# Rattus norvegicus Cox4i2 Cytochrome c oxidase subunit 4 isoform 2, mitochondrial [Q91Y94]

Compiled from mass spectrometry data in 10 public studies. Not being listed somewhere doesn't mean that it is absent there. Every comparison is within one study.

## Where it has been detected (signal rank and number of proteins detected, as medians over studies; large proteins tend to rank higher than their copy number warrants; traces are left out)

* cultured neuronal cells; #100 of 6300 (1 study)
* PC12 cells; #200 of 3600 (1 study)
* heart; #2600 of 6500 (2 studies, 900 to 4200)
* bone marrow mesenchymal stromal cells; #3000 of 7300 (1 study)
* cardiomyocytes; #2300 of 4000 (1 study)
* glomerulus; #3000 of 6200 (1 study)

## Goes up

* Tbx18 transduction vs GFP transduction — neonatal rat ventricular myocytes in culture — 1.8× (n=5)
* Torin1 vs untreated, Tex264 knockout — rat RCS chondrosarcoma cells — 1.6× (n=4)

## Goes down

* angiotumoroid (tumor cells plus microvascular fragments) vs microvascular fragment spheroid — angiotumoroids of primary rat breast tumor cells co-cultured with adipose-derived microvascular fragments in low-attachment culture vs spheroids of rat adipose-derived microvascular fragments grown in low-attachment culture — 1.9× (n=4)

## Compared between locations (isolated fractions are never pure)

* tubules vs glomeruli, after ex vivo perifusion — Rattus norvegicus — quantified only in glomeruli (n=3)